# Rfx1 (Regulatory factor X1) in Rattus norvegicus

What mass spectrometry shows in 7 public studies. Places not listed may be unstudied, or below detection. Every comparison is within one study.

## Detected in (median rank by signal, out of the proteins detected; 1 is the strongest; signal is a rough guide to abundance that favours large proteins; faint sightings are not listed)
prostate  rank 500 of 3900 (1 study)
cultured neuronal cells  rank 2600 of 6300 (1 study)
thymus  rank 2200 of 3800 (1 study)
heart primordium  rank 3800 of 7200 (1 study)
primitive heart tube  rank 4200 of 7100 (1 study)
neurointermediate lobe of pituitary  rank 4700 of 7300 (2 studies, 4500 to 4900)
INS-1E cells  rank 5600 of 10000 (1 study)

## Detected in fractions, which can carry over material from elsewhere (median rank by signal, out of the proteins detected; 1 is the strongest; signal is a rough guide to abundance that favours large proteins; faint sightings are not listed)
INS-1E cells, nucleus  rank 2700 of 9300 (1 study)

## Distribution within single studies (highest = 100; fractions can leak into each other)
fractions of INS-1E cells: nucleus 100, membranes 29, whole 25, cytoplasm 16

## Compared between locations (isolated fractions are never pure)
Rattus norvegicus INS-1E cells | cytoplasm vs total lysate | 1.9-fold lower (n=3)
Rattus norvegicus INS-1E cells | nucleus vs total lysate | 3.8-fold higher (n=3)